## Chlamydomonas reinhardtii CHLRE_13g589450v5 (VWFA domain-containing protein)

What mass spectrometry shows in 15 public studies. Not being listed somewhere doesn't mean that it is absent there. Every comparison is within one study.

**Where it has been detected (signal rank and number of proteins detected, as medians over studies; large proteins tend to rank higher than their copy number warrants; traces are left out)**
• cultured cells  no. 790 of 2700 (15 studies, middle half 570 to 1100)

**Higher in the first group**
• Chlamydomonas reinhardtii cells | stt7 knockout vs wild type | quantified only in stt7 knockout (n=4)
• Chlamydomonas reinhardtii CC-4349 cells grown photoautotrophically | very low CO2 (24 h) vs high CO2, in wild type | 1.7-fold (n=6)

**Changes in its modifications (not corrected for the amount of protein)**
• S769 phosphorylation (CHLRE_13g589450v5): Chlamydomonas reinhardtii cells grown photoautotrophically in TP medium (strains CC-124, CC-125 and CC-4375 IFT46::YFP) | high light for 24 h vs normal light | 2.2-fold higher (n=12)